# Effect of nuclease treatment on proteins co-purifying with wild-type Unr in Drosophila S2 cells

Unr is a Drosophila cold-shock-domain RNA-binding protein. V5-tagged wild-type Unr was expressed in S2 cells depleted of endogenous Unr, and the cells were UV-crosslinked. Anti-V5 immunoprecipitates were washed either with or without benzonase, which digests RNA. Comparing the two shows which associated proteins depend on RNA to stay attached.

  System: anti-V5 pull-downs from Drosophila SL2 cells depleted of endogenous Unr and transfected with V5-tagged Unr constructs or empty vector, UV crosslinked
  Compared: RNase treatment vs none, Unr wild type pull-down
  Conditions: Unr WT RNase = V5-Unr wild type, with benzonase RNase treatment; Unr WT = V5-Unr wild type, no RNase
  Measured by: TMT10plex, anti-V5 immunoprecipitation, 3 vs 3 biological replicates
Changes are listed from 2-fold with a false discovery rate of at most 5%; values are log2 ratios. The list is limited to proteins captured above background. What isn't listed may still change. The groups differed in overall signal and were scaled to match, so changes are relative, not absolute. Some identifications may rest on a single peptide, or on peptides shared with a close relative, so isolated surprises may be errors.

Of 1745 proteins tested, none was higher and 1 lower in “Unr WT RNase” than in “Unr WT”.

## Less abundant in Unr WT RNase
  wmd – Serine-threonine kinase receptor-associated protein  -1.7, 3/3 agree, q=0.02

wmd, the fly counterpart of STRAP (unrip), a known Unr-binding protein in mammals, is lower after nuclease treatment. The amount of Unr bait recovered was also somewhat reduced in nuclease-treated samples, so part of this drop may reflect lower bait recovery.